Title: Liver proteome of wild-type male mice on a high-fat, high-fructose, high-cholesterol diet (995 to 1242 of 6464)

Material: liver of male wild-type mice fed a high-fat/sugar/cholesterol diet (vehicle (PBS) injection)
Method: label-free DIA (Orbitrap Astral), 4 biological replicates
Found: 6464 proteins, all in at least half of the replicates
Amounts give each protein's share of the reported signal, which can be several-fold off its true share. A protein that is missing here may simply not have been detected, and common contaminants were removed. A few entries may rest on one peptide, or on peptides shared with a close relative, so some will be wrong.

Hykk (Hydroxylysine kinase): 120 ppm; Copg2 (Coatomer subunit gamma-2): 120 ppm; Tmed5 (Transmembrane emp24 domain-containing protein 5): 120 ppm; Atp11c (Phospholipid-transporting ATPase 11C): 120 ppm; Psma2 (Proteasome subunit alpha type-2): 120 ppm; Tardbp (TAR DNA-binding protein 43): 120 ppm; Rars1 (Arginine--tRNA ligase, cytoplasmic): 120 ppm; Ssr3 (Translocon-associated protein subunit gamma): 120 ppm; Rtcb (RNA-splicing ligase RtcB homolog): 120 ppm; Myo6 (Unconventional myosin-VI): 120 ppm; Ctss (Cathepsin S): 120 ppm.
Cltb (Clathrin light chain B): 110 ppm; Hrg (Histidine-rich glycoprotein): 110 ppm; Vps35 (Vacuolar protein sorting-associated protein 35): 110 ppm; Dnaja2 (DnaJ homolog subfamily A member 2): 110 ppm; Mtmr4 (Phosphatidylinositol-3,5-bisphosphate 3-phosphatase MTMR4): 110 ppm; Ddah2 (Putative hydrolase DDAH2): 110 ppm; Auh (Methylglutaconyl-CoA hydratase, mitochondrial): 110 ppm; Ufm1 (Ubiquitin-fold modifier 1): 110 ppm; Copz1 (Coatomer subunit zeta-1): 110 ppm; Cers2 (Ceramide synthase 2): 110 ppm; Rab5c (Ras-related protein Rab-5C): 110 ppm.
Rab2a (Ras-related protein Rab-2A): 110 ppm; Ndufa9 (NADH dehydrogenase [ubiquinone] 1 alpha subcomplex subunit 9, mitochondrial): 110 ppm; Timm9 (Mitochondrial import inner membrane translocase subunit Tim9): 110 ppm; Tdo2 (Tryptophan 2,3-dioxygenase): 110 ppm; Pycr3 (Pyrroline-5-carboxylate reductase 3): 110 ppm; Ube2d2 (Ubiquitin-conjugating enzyme E2 D2): 110 ppm; Dglucy (D-glutamate cyclase, mitochondrial): 110 ppm; Khsrp (Far upstream element-binding protein 2): 110 ppm; Rab1b (Ras-related protein Rab-1B): 110 ppm; Iars2 (Isoleucine--tRNA ligase, mitochondrial): 110 ppm; Ttc39c (Tetratricopeptide repeat protein 39C): 110 ppm.
Mpc2 (Mitochondrial pyruvate carrier 2): 110 ppm; Nampt (Nicotinamide phosphoribosyltransferase): 110 ppm; Ggcx (Vitamin K-dependent gamma-carboxylase): 110 ppm; Eif4e (Eukaryotic translation initiation factor 4E): 110 ppm; Gne (Bifunctional UDP-N-acetylglucosamine 2-epimerase/N-acetylmannosamine kinase): 110 ppm; Snx3 (Sorting nexin-3): 110 ppm; Eif5 (Eukaryotic translation initiation factor 5): 110 ppm; Dpp3 (Dipeptidyl peptidase 3): 110 ppm; Crip2 (Cysteine-rich protein 2): 110 ppm; Scrn2 (Secernin-2): 110 ppm; Tmem19 (Transmembrane protein 19): 110 ppm.
Ccs (Copper chaperone for superoxide dismutase): 110 ppm; Pdxk (Pyridoxal kinase): 110 ppm; Pdcd6ip (Programmed cell death 6-interacting protein): 110 ppm; Usp5 (Ubiquitin carboxyl-terminal hydrolase 5): 110 ppm; Ranbp1 (Ran-specific GTPase-activating protein): 110 ppm; Cyp7b1 (Cytochrome P450 7B1): 110 ppm; Macrod1 (ADP-ribose glycohydrolase MACROD1): 110 ppm; Timm8b (Mitochondrial import inner membrane translocase subunit Tim8 B): 110 ppm; Ptbp1 (Polypyrimidine tract-binding protein 1): 110 ppm; Septin7 (Septin-7): 110 ppm; Mtx1 (Metaxin-1): 110 ppm.
Nedd8 (Ubiquitin-like protein NEDD8): 110 ppm; Atad3a (ATPase family AAA domain-containing protein 3A): 110 ppm; Calu (Calumenin): 110 ppm; C6 (Complement component C6): 110 ppm; Acy1 (Aminoacylase-1): 110 ppm; Rab14 (Ras-related protein Rab-14): 110 ppm; Tbca (Tubulin-specific chaperone A): 110 ppm; Maoa (Amine oxidase [flavin-containing] A): 110 ppm; Cyp4f14 (Leukotriene-B4 omega-hydroxylase 3): 110 ppm; Slc4a1 (Band 3 anion transport protein): 110 ppm; Eppk1 (Epiplakin): 110 ppm.
Hprt1 (Hypoxanthine-guanine phosphoribosyltransferase): 110 ppm; Eloc (Elongin-C): 110 ppm; H2-L (H-2 class I histocompatibility antigen, L-D alpha chain): 110 ppm; Cyp4f15 (Cyp4f15 protein): 110 ppm; Sec24a (Protein transport protein Sec24A): 110 ppm; Ube2l3 (Ubiquitin-conjugating enzyme E2 L3): 110 ppm; Sri (Sorcin): 110 ppm; Tmem30a (Cell cycle control protein 50A): 110 ppm; Ak4 (Adenylate kinase 4, mitochondrial): 110 ppm; Copg1 (Coatomer subunit gamma-1): 110 ppm; Gcsh (Glycine cleavage system H protein, mitochondrial): 110 ppm.
Slco1a1 (Solute carrier organic anion transporter family member 1A1): 110 ppm; Mogs (Mannosyl-oligosaccharide glucosidase): 110 ppm; Dhtkd1 (2-oxoadipate dehydrogenase complex component E1): 110 ppm; Rps27 (Small ribosomal subunit protein eS27): 110 ppm; Prodh2 (Hydroxyproline dehydrogenase): 110 ppm; Ap2a1 (AP-2 complex subunit alpha-1): 110 ppm; Msn (Moesin): 110 ppm; Ndufb2 (NADH dehydrogenase [ubiquinone] 1 beta subcomplex subunit 2, mitochondrial): 110 ppm; Rpl32 (Large ribosomal subunit protein eL32): 110 ppm; Dnajc3 (DnaJ homolog subfamily C member 3): 110 ppm; Ndufs7 (NADH dehydrogenase [ubiquinone] iron-sulfur protein 7, mitochondrial): 110 ppm.
Snx2 (Sorting nexin-2): 100 ppm; Gstt2 (Glutathione S-transferase theta-2): 100 ppm; Ostc (Oligosaccharyltransferase complex subunit OSTC): 100 ppm; Cept1 (Choline/ethanolaminephosphotransferase 1): 100 ppm; Nars1 (Asparagine--tRNA ligase, cytoplasmic): 100 ppm; Anp32b (Acidic leucine-rich nuclear phosphoprotein 32 family member B): 100 ppm; Fbl (rRNA 2'-O-methyltransferase fibrillarin): 100 ppm; Fam162a (Protein FAM162A): 100 ppm; Rab10 (Ras-related protein Rab-10): 100 ppm; Srsf1 (Serine/arginine-rich splicing factor 1): 100 ppm; Hnrnpab (Heterogeneous nuclear ribonucleoprotein A/B): 100 ppm.
Tpm1 (Tropomyosin alpha-1 chain): 100 ppm; Arpc1b (Actin-related protein 2/3 complex subunit 1B): 100 ppm; Gphn (Gephyrin): 100 ppm; Sec24c (SEC24 homolog C, COPII coat complex component): 100 ppm; Capzb (F-actin-capping protein subunit beta): 100 ppm; Hdgf (Hepatoma-derived growth factor): 100 ppm; Clpp (ATP-dependent Clp protease proteolytic subunit, mitochondrial): 100 ppm; Hnmt (Histamine N-methyltransferase): 100 ppm; Plec (Plectin): 100 ppm; Mlec (Malectin): 100 ppm; Paics (Bifunctional phosphoribosylaminoimidazole carboxylase/phosphoribosylaminoimidazole succinocarboxamide synthetase): 100 ppm.
Skp1 (S-phase kinase-associated protein 1): 100 ppm; Prps1 (Ribose-phosphate pyrophosphokinase 1): 100 ppm; Atp6v1b2 (V-type proton ATPase subunit B, brain isoform): 100 ppm; Igfbp2 (Insulin-like growth factor-binding protein 2): 100 ppm; Tpm2 (Tropomyosin beta chain): 100 ppm; Cpsf6 (Cleavage and polyadenylation specificity factor subunit 6): 100 ppm; Prep (Prolyl endopeptidase): 100 ppm; Ddb1 (DNA damage-binding protein 1): 99 ppm; Gsr (Glutathione reductase, mitochondrial): 99 ppm; Ndufb1 (NADH dehydrogenase [ubiquinone] 1 beta subcomplex subunit 1): 99 ppm; Srm (Spermidine synthase): 99 ppm.
G3bp1 (Ras GTPase-activating protein-binding protein 1): 99 ppm; Pura (Transcriptional activator protein Pur-alpha): 99 ppm; Syncrip (Heterogeneous nuclear ribonucleoprotein Q): 99 ppm; H1-5 (Histone H1.5): 99 ppm; Psmd9 (26S proteasome non-ATPase regulatory subunit 9): 98 ppm; Slc37a4 (Solute carrier family 37 (Glucose-6-phosphate transporter), member 4): 98 ppm; Fxn (Frataxin, mitochondrial): 98 ppm; Lig3 (DNA ligase 3): 98 ppm; Snrpd2 (Small nuclear ribonucleoprotein Sm D2): 98 ppm; Impa1 (Inositol monophosphatase 1): 98 ppm; Gorasp2 (Golgi reassembly-stacking protein 2): 98 ppm.
Hnrnpc (Heterogeneous nuclear ribonucleoproteins C1/C2): 98 ppm; Ndufv3 (NADH dehydrogenase [ubiquinone] flavoprotein 3, mitochondrial): 98 ppm; Npc2 (NPC intracellular cholesterol transporter 2): 98 ppm; Eif6 (Eukaryotic translation initiation factor 6): 98 ppm; Ddx1 (ATP-dependent RNA helicase DDX1): 97 ppm; Coro1b (Coronin-1B): 97 ppm; Hsd17b6 (17-beta-hydroxysteroid dehydrogenase type 6): 97 ppm; Uggt1 (UDP-glucose:glycoprotein glucosyltransferase 1): 97 ppm; Atp6v1a (V-type proton ATPase catalytic subunit A): 97 ppm; Ociad1 (OCIA domain-containing protein 1): 97 ppm; Aldh16a1 (Aldehyde dehydrogenase family 16 member A1): 97 ppm.
Thnsl2 (Threonine synthase-like 2): 97 ppm; Arpc2 (Actin-related protein 2/3 complex subunit 2): 97 ppm; Kars1 (Lysine--tRNA ligase): 96 ppm; Sptbn1 (Spectrin beta chain, non-erythrocytic 1): 96 ppm; Gjb1 (Gap junction beta-1 protein): 96 ppm; Acot12 (Acetyl-coenzyme A thioesterase): 96 ppm; Scarb1 (Scavenger receptor class B member 1): 96 ppm; Asgr2 (Asialoglycoprotein receptor 2): 96 ppm; Adss2 (Adenylosuccinate synthetase isozyme 2): 96 ppm; Dpysl2 (Dihydropyrimidinase-related protein 2): 96 ppm; Ndufa12 (NADH dehydrogenase [ubiquinone] 1 alpha subcomplex subunit 12): 96 ppm.
Blmh (Bleomycin hydrolase): 96 ppm; Clpx (ATP-dependent clpX-like chaperone, mitochondrial): 96 ppm; Ido2 (Indoleamine 2,3-dioxygenase 2): 95 ppm; Cttn (Src substrate cortactin): 95 ppm; Snrpd3 (Small nuclear ribonucleoprotein Sm D3): 95 ppm; Nudt12 (NAD-capped RNA hydrolase NUDT12): 95 ppm; Cfl2 (Cofilin-2): 95 ppm; Nrtn (Neurturin): 95 ppm; Dad1 (Dolichyl-diphosphooligosaccharide--protein glycosyltransferase subunit DAD1): 94 ppm; Lrp1 (Prolow-density lipoprotein receptor-related protein 1): 94 ppm; Pm20d1 (N-fatty-acyl-amino acid synthase/hydrolase PM20D1): 94 ppm.
Atg7 (Ubiquitin-like modifier-activating enzyme ATG7): 94 ppm; Lamp1 (Lysosome-associated membrane glycoprotein 1): 93 ppm; Eif2s2 (Eukaryotic translation initiation factor 2 subunit 2): 93 ppm; Mcfd2 (Multiple coagulation factor deficiency protein 2 homolog): 93 ppm; Nsfl1c (NSFL1 cofactor p47): 93 ppm; Psmd7 (26S proteasome non-ATPase regulatory subunit 7): 93 ppm; Elob (Elongin-B): 92 ppm; Naxd (ATP-dependent (S)-NAD(P)H-hydrate dehydratase): 92 ppm; Clic1 (Chloride intracellular channel protein 1): 92 ppm; Akr1b1 (Aldo-keto reductase family 1 member B1): 92 ppm; Gcat (2-amino-3-ketobutyrate coenzyme A ligase, mitochondrial): 92 ppm.
Sorbs2 (Sorbin and SH3 domain-containing protein 2): 92 ppm; Fkbp3 (Peptidyl-prolyl cis-trans isomerase FKBP3): 92 ppm; Ppp2ca (Serine/threonine-protein phosphatase 2A catalytic subunit alpha isoform): 92 ppm; Rmdn1 (Regulator of microtubule dynamics protein 1): 92 ppm; Ighg2c (Immunoglobulin heavy constant gamma 2C): 91 ppm; F2 (Prothrombin): 90 ppm; Acad9 (Complex I assembly factor ACAD9, mitochondrial): 90 ppm; Psmd14 (26S proteasome non-ATPase regulatory subunit 14): 90 ppm; Slc38a3 (Sodium-coupled neutral amino acid transporter 3): 90 ppm; Vps26a (Vacuolar protein sorting-associated protein 26A): 89 ppm; Cluh (Clustered mitochondria protein homolog): 89 ppm.
Tpmt (Thiopurine S-methyltransferase): 89 ppm; Btf3l4 (Transcription factor BTF3 homolog 4): 88 ppm; Pigr (Polymeric immunoglobulin receptor): 88 ppm; Hars1 (Histidine--tRNA ligase, cytoplasmic): 88 ppm; Blvra (Biliverdin reductase A): 88 ppm; Elavl1 (ELAV-like protein 1): 88 ppm; Psmd8 (26S proteasome non-ATPase regulatory subunit 8): 88 ppm; Scly (Selenocysteine lyase): 88 ppm; Samm50 (Sorting and assembly machinery component 50 homolog): 87 ppm; Mtdh (Protein LYRIC): 87 ppm; Ube2k (Ubiquitin-conjugating enzyme E2 K): 87 ppm.
Aspg (60 kDa lysophospholipase): 87 ppm; Mtcl2 (Microtubule cross-linking factor 2): 87 ppm; Clic4 (Chloride intracellular channel protein 4): 87 ppm; Itgb6 (Integrin beta-6): 86 ppm; Apool (MICOS complex subunit Mic27): 86 ppm; Cmpk2 (UMP-CMP kinase 2, mitochondrial): 86 ppm; Txk (Tyrosine-protein kinase TXK): 86 ppm; Purb (Transcriptional regulator protein Pur-beta): 86 ppm; Etf1 (Eukaryotic peptide chain release factor subunit 1): 86 ppm; Psmd3 (26S proteasome non-ATPase regulatory subunit 3): 86 ppm; Dync1h1 (Cytoplasmic dynein 1 heavy chain 1): 86 ppm.
Anpep (Aminopeptidase N): 86 ppm; Eif3i (Eukaryotic translation initiation factor 3 subunit I): 86 ppm; Dnm1l (Dynamin-1-like protein): 86 ppm; Cenpv (Centromere protein V): 85 ppm; Col1a1 (Collagen alpha-1(I) chain): 85 ppm; Isg15 (Ubiquitin-like protein ISG15): 85 ppm; Ddc (Aromatic-L-amino-acid decarboxylase): 85 ppm; RTRAF (RNA transcription, translation and transport factor protein): 85 ppm; Acp6 (Lysophosphatidic acid phosphatase type 6): 85 ppm; Hmgn5 (High mobility group nucleosome-binding domain-containing protein 5): 85 ppm; Stt3a (Dolichyl-diphosphooligosaccharide--protein glycosyltransferase subunit STT3A): 85 ppm.
Nmt1 (Glycylpeptide N-tetradecanoyltransferase 1): 84 ppm; Sars1 (Serine--tRNA ligase, cytoplasmic): 84 ppm; Sec61a1 (Protein transport protein Sec61 subunit alpha isoform 1): 84 ppm; Lyplal1 (Lysophospholipase-like protein 1): 84 ppm; Abce1 (ATP-binding cassette sub-family E member 1): 83 ppm; Eif3f (Eukaryotic translation initiation factor 3 subunit F): 83 ppm; Actr1b (Beta-centractin): 83 ppm; Gars1 (Glycine--tRNA ligase): 83 ppm; Etnppl (Ethanolamine-phosphate phospho-lyase): 83 ppm; Phyhip (Phytanoyl-CoA hydroxylase-interacting protein): 83 ppm; Erap1 (Endoplasmic reticulum aminopeptidase 1): 83 ppm.
Pdap1 (28 kDa heat- and acid-stable phosphoprotein): 83 ppm; Ctnnd1 (Catenin delta-1): 82 ppm; Eif2a (Eukaryotic translation initiation factor 2A): 82 ppm; Mal2 (Protein MAL2): 82 ppm; Farsa (Phenylalanine--tRNA ligase alpha subunit): 82 ppm; Apoh (Beta-2-glycoprotein 1): 82 ppm; Ahsa1 (Activator of 90 kDa heat shock protein ATPase homolog 1): 82 ppm; Nomo1 (BOS complex subunit NOMO1): 82 ppm; Cisd2 (CDGSH iron-sulfur domain-containing protein 2): 82 ppm; Pdlim1 (PDZ and LIM domain protein 1): 82 ppm; Ces1e (Carboxylesterase 1E): 82 ppm.
Lgals3 (Galectin-3): 82 ppm; Synj2bp (Synaptojanin-2-binding protein): 82 ppm; Arf5 (ADP-ribosylation factor 5): 82 ppm; Rpl37a (Large ribosomal subunit protein eL43): 81 ppm; Ube2m (NEDD8-conjugating enzyme Ubc12): 81 ppm; Fdxr (NADPH:adrenodoxin oxidoreductase, mitochondrial): 81 ppm.